TMLHE (trimethyllysine hydroxylase, epsilon), Equus caballus

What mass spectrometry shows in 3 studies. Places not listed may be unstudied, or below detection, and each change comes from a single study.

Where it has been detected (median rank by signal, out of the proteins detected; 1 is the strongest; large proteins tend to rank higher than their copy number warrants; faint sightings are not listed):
  left atrium  rank 730 of 3100 (3 studies, 710 to 1400)
  right atrium  rank 1000 of 3900 (2 studies, 680 to 1400)
  left ventricle  rank 1100 of 3600 (2 studies, 690 to 1400)
  right ventricle  rank 1500 of 4600 (1 study)